## CALR, Calreticulin in Gallus gallus

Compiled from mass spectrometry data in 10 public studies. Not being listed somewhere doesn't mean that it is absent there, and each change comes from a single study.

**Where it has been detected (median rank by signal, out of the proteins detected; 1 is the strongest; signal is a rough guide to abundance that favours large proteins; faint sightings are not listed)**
- brain  rank 89 of 6300 (1 study)
- bursa of Fabricius (Gallus gallus with Reticuloendotheliosis virus)  rank 84 of 5600 (1 study)
- DT40 cells  rank 110 of 4100 (1 study)
- liver  rank 99 of 3300 (2 studies, 98 to 100)
- chondrogenic micromass culture  rank 190 of 5900 (1 study)
- midbrain  rank 180 of 5800 (1 study)
- skeletal muscle  rank 130 of 1000 (1 study)
- blood plasma  rank 380 of 660 (1 study)

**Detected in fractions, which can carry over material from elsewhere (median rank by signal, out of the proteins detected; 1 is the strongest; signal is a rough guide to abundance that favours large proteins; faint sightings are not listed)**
- pectoralis major muscle, sarcoplasmic reticulum  rank 110 of 1700 (1 study)

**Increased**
- day 15 vs day 1 of chondrogenic culture [chondrogenic micromass cultures from chicken embryonic limb bud chondroprogenitor cells]: 2-fold (n=3)
- day 6 vs day 1 of chondrogenic culture [chondrogenic micromass cultures from chicken embryonic limb bud chondroprogenitor cells]: 2-fold (n=3)

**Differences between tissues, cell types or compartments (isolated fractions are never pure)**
- migrasomes (collagen) vs cell body [Gallus gallus embryo cells]: 3.4-fold higher (n=3)
- migrasomes (trypsin) vs cell body [Gallus gallus embryo cells]: 3.5-fold higher (n=2)